Danio rerio timm50 – Mitochondrial import inner membrane translocase subunit TIM50

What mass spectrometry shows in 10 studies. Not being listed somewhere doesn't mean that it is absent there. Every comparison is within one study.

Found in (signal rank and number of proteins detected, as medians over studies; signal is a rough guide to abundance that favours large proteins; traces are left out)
* brain: no. 320 of 800 (1 study)
* retina: no. 520 of 1300 (1 study)
* ventricle: no. 1200 of 5000 (1 study)
* PAC2 cells: no. 1500 of 6400 (1 study)
* atrium: no. 1400 of 5300 (1 study)
* embryo: no. 2900 of 5700 (2 studies, 1300 to 4500)
* liver: no. 3000 of 5200 (1 study)
* larva: no. 3500 of 6000 (1 study)
* sperm: no. 3300 of 4700 (1 study)
* larval trunk: no. 3800 of 5700 (1 study)

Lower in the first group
* zebrafish PAC2 embryonic cell line cultured cells | day 28 (late stationary phase) vs day 4 (early exponential phase) | 1.6-fold (n=3)
* zebrafish PAC2 embryonic cell line cultured cells | day 18 (early stationary phase) vs day 7 (mid-exponential phase) | 1.6-fold (n=3)